**RAP1A Uncharacterized protein, Gallus gallus**

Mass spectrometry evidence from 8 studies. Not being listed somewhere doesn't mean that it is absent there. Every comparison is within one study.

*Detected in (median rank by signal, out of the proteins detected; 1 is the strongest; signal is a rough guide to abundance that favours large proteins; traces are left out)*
chondrogenic micromass culture; no. 330 of 5900 (1 study)
DT40 cells; no. 480 of 5100 (2 studies, 430 to 530)
bursa of Fabricius (Gallus gallus with Reticuloendotheliosis virus); no. 1400 of 5600 (1 study)
liver; no. 1900 of 5300 (1 study)
brain; no. 3200 of 6300 (1 study)

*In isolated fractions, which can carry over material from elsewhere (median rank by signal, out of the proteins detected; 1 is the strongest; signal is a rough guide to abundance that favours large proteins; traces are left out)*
pectoralis major muscle, sarcoplasmic reticulum; no. 130 of 1700 (1 study)

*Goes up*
day 15 vs day 1 of chondrogenic culture [chondrogenic micromass cultures from chicken embryonic limb bud chondroprogenitor cells]: 3.8x (n=3)
day 6 vs day 1 of chondrogenic culture [chondrogenic micromass cultures from chicken embryonic limb bud chondroprogenitor cells]: 2.3x (n=3)

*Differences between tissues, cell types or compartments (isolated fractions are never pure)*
migrasomes (collagen) vs cell body [Gallus gallus embryo cells]: 2.7x higher (n=3)